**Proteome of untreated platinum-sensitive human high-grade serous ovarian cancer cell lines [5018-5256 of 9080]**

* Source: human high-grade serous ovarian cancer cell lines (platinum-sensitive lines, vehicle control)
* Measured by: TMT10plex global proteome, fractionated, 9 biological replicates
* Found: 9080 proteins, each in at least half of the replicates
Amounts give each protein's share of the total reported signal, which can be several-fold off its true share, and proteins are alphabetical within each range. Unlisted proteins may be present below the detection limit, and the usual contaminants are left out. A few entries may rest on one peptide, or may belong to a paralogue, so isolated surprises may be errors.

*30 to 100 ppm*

* ABHD16A
* ABT1
* ACTR6
* ADAP1
* AGAP3
* AHDC1
* AK5
* ALG9
* ANGEL2
* ANKIB1
* APBB2
* APOBEC3B
* APOBEC3C
* APOE
* ASB6
* BANP
* BLOC1S2
* BLTP3A
* BRK1
* BUD13
* CALB2
* CBLL1
* CCDC174
* CCDC51
* CCM2
* CD276
* CDS2
* CENPI
* CHPF
* CNOT6L
* COL1A1
* COL5A1
* COQ8A
* COX7B
* CPPED1
* CRELD1
* CRTC2
* CTU1
* CYTH2
* DAXX
* DCLK1
* DDRGK1
* DIP2A
* DMXL2
* DNAJB6
* DPH5
* DPY19L1
* ELL
* EMC4
* EPB41L5
* EPHB3
* EPHX2
* EPN3
* ESRRA
* EVI5
* EXOSC4
* EXOSC8
* FADS2
* FAHD1
* FAM117B
* FEM1B
* FGD1
* FN3K
* FOSL2
* FYTTD1
* GCA
* GFRA1
* GGNBP2
* GID8
* GLRX2
* GNAI1
* GNPDA2
* GPALPP1
* GRAMD1A
* GRB7
* GRHL1
* GRN
* HDAC4
* HDDC2
* HDGFL3
* HEATR6
* HMGXB4
* IAH1
* IBTK
* ICE1
* IFIH1
* IRF2
* ISCU
* K7EQZ3, Kunitz-type protease inhibitor 2
* KCTD14
* KCTD3
* KDSR
* KIAA2013
* KLHL11
* KLHL13
* LAMTOR2
* LANCL1
* LGALSL
* LGMN
* LONP2
* LRRC58
* LRRFIP2
* MAGED1
* MAPKAP1
* MAU2
* MCRS1
* MED10
* MED27
* MED7
* MED8
* MIF4GD
* MIS18A
* MLLT1
* MMP14
* MPDU1
* MPG
* MRGBP
* MRPL14
* MRPL30
* MRPL41
* MRPS12
* MRPS6
* MSL3
* MTARC2
* MTIF3
* MTMR14
* MVB12A
* MYO5A
* NAA30
* NCBP3
* NDST1
* NDUFB7
* NDUFC2
* NECAP1
* NEK6
* NEU1
* NEXN
* NFYC
* NOCT
* NSMAF
* NT5C
* NUBP1
* NUBPL
* NUDCD2
* NUDT1
* NUDT3
* OGFRL1
* OTUD6B
* PAIP2
* PANK1
* PCDHB8
* PCGF2
* PDK1
* PDK2
* PEX11B
* PEX13
* PHRF1
* PHYH
* PIP5K1A
* PKMYT1
* PLAU
* PLD2
* PLEKHF2
* POT1
* PPOX
* PRKCB
* PUS3
* R3HCC1
* RAD17
* RBL1
* RBMXL3
* REL
* RHOA
* RHOBTB3
* RPP25
* RPS27
* RSL24D1
* RSPRY1
* RUNDC1
* SCAMP4
* SCYL3
* SENP1
* SIK3
* SIRT5
* SIX4
* SLBP
* SLC12A6
* SLC38A10
* SLC4A2
* SLFN13
* SMIM12
* SMURF1
* SNF8
* SP3
* SPRYD7
* SSH2
* SSX2IP
* STAT5B
* STIL
* SULT1A3
* SURF1
* TANGO6
* TDP2
* TFCP2
* THEM4
* TMCO1
* TMEM126A
* TMEM135
* TMEM165
* TMSB10
* TPRN
* TSC22D2
* TSEN54
* TSPO
* TTC28
* TUBA8
* TUT1
* TWNK
* TXN2
* UBE2E1
* UBE2F
* UBL5
* UHRF2
* UIMC1
* USP12
* VTI1B
* WBP2
* WDR19
* WDR37
* WDR41
* WDR76
* WDR89
* WWP1
* XPR1
* ZBTB11
* ZCCHC17
* ZFAND5
* ZHX3
* ZNF143